== Felis catus Hexose-6-phosphate dehydrogenase/glucose 1-dehydrogenase (H6PD) ==

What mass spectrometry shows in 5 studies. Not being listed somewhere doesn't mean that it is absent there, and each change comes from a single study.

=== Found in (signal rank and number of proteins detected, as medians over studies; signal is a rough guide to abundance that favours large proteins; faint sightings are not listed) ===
- blood serum	no. 110 of 860 (2 studies, 76 to 150)
- connective tissue	no. 380 of 1800 (1 study)
- renal cortex	no. 1000 of 2600 (1 study)
- skeletal muscle	no. 1100 of 2100 (1 study)
- renal medulla	no. 1300 of 2400 (1 study)
- oocytes	no. 1900 of 3200 (1 study)